Mus musculus Sycp2 (Synaptonemal complex protein 2)

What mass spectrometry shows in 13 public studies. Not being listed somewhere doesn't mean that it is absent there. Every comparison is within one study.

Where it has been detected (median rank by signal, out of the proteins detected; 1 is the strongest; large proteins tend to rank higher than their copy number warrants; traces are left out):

spermatocytes	rank 1100 of 7000 (1 study)
motor cortex	rank 1000 of 2100 (1 study)
testis	rank 2000 of 6600 (6 studies, 900 to 2500)
round spermatids	rank 2000 of 6100 (2 studies, 380 to 3500)
spleen	rank 5200 of 8300 (1 study)

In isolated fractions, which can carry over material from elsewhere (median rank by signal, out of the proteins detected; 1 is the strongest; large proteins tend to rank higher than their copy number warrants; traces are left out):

pachytene/diplotene/diakinesis spermatocytes, chromatin	rank 120 of 2000 (1 study)
leptotene/zygotene spermatocytes, chromatin	rank 130 of 1700 (1 study)

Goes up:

sorted male germ cells from mouse testis | zygotene vs leptotene spermatocytes | 8.9× (n=3)
24 h urine collections from adult LRP2(fl/fl);apoE-Cre mice | proximal tubule megalin deletion vs Cre-negative control, before cardiac arrest and CPR | 3.5× (n=2)

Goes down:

sorted male germ cells from mouse testis | round spermatids vs late diplotene spermatocytes | 2.6× (n=3)

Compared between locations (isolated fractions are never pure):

Mus musculus | GFP-positive interneurons vs GFP-negative cells, both sham | 3.1× higher (n=6)